Title: Sus scrofa A0A287ARG2 (UBIQUITIN_CONJUGAT_2 domain-containing protein)

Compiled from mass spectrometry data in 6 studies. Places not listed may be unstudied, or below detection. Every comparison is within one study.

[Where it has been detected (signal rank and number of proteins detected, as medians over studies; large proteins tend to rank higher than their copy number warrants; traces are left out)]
• cerebral cortex	#360 of 4600 (1 study)
• distal colon	#320 of 3200 (1 study)
• ileum	#340 of 3300 (1 study)
• stomach fundus	#290 of 2400 (1 study)
• caudate nucleus	#490 of 5100 (1 study)
• skeletal muscle	#450 of 3000 (1 study)
• lung	#300 of 920 (1 study)
• stomach pylorus	#620 of 3000 (1 study)
• proximal colon	#680 of 3500 (1 study)
• jejunum	#680 of 3500 (1 study)
• duodenum	#690 of 3500 (1 study)
• cecum	#840 of 3500 (1 study)
• pancreas	#1200 of 6000 (1 study)
• IPEC-J2 cells (Sus scrofa with Salmonella enterica)	#780 of 2100 (1 study)
• IPEC-J2 cells	#1100 of 2000 (1 study)